**Protein STRICTOSIDINE SYNTHASE-LIKE 6 (SSL6) in Arabidopsis thaliana [Q9SD05]**

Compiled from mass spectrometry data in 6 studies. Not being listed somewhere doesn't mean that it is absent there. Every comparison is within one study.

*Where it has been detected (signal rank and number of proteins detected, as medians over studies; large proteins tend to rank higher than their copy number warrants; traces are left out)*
• root — rank 1900 of 7600 (3 studies, 1800 to 2600)
• seed — rank 4300 of 7800 (1 study)

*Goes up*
• ciaf1-1 mutant vs wild type Col-0, in leaves of mature rosette of Arabidopsis thaliana: 1.3× (n=2)
• nitrogen starvation vs control with nitrogen, in atg5 knockout, in Arabidopsis thaliana plants: quantified only in atg5 N starvation (n=4)
• nitrogen starvation vs control with nitrogen, in atg8 nine-gene mutant, in Arabidopsis thaliana plants: quantified only in atg8 N starvation (n=4)